# LOC100382844 Gamma carbonic anhydrase 2 mitochondrial in Zea mays

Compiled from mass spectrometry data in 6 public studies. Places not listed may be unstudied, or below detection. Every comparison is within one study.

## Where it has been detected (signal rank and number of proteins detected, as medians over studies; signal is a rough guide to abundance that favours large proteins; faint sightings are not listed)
  root (Zea mays with Herbaspirillum seropedicae)  no. 320 of 1000 (1 study)
  root  no. 430 of 1000 (5 studies, 200 to 700)
  leaf  no. 660 of 1400 (2 studies, 540 to 790)